## DENND10P1 (Putative DENN domain-containing protein 10 B), Homo sapiens

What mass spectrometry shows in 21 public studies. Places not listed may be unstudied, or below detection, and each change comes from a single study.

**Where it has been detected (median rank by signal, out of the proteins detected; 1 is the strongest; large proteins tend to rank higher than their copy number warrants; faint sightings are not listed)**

• cultured adipocytes  no. 340 of 6000 (1 study)
• K029A cells  no. 1100 of 6600 (1 study)
• aortic smooth muscle cells  no. 2100 of 5300 (1 study)
• gingival fibroblasts (Homo sapiens with Human alphaherpesvirus 1)  no. 2300 of 5200 (1 study)
• cartilage chondrocytes  no. 1900 of 3100 (1 study)
• AsPC-1 cells  no. 2500 of 4000 (1 study)
• SH-SY5Y cells  no. 3800 of 8600 (2 studies, 3500 to 4100)
• A549-ACE2 cells (Homo sapiens with Severe acute respiratory syndrome coronavirus 2)  no. 3300 of 6300 (1 study)
• HFFF2 cells  no. 3400 of 6700 (1 study)
• cortical organoids  no. 3000 of 4900 (1 study)
• A549-ACE2 cells  no. 3500 of 6300 (1 study)
• differentiated neural progenitor cells  no. 3500 of 5900 (1 study)
• HFFF2 cells (Homo sapiens with Human betaherpesvirus 5)  no. 3800 of 6800 (1 study)
• Ishikawa cells  no. 3900 of 6800 (1 study)
• HPAF-II cells  no. 3300 of 4900 (1 study)
• perirhinal cortex  no. 3400 of 4900 (1 study)
• LNCaP cells  no. 4700 of 8800 (1 study)
• MDA-MB-468 cells  no. 4100 of 6700 (1 study)
• BE(2)-C cells  no. 4800 of 7400 (1 study)
• HCT116 cells  no. 5000 of 7800 (1 study)
• mammary xenograft tumor (Homo sapiens with Mus musculus)  no. 5500 of 8300 (1 study)
• PC-3 cells  no. 5800 of 9000 (1 study)
• NCI-H660 cells  no. 6300 of 9500 (1 study)

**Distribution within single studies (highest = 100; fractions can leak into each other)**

• fractions of MDA-MB-231 cells: small extracellular vesicles 100, blebbisomes 79, motile vesicles 76, large extracellular vesicles 50

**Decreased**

• chronic BRAF-inhibitor resistant vs parental, both DMSO-treated [human K029A melanoma cells]: 1.8× (n=3)

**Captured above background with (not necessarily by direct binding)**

• PSMC2-BirA* pull-down vs BirA* alone [streptavidin pull-downs from human HEK293T (Flp-In T-REx 293) cells with tetracycline-induced expression of the biotin ligase BirA*, grown with biotin]: 4.6× (n=4)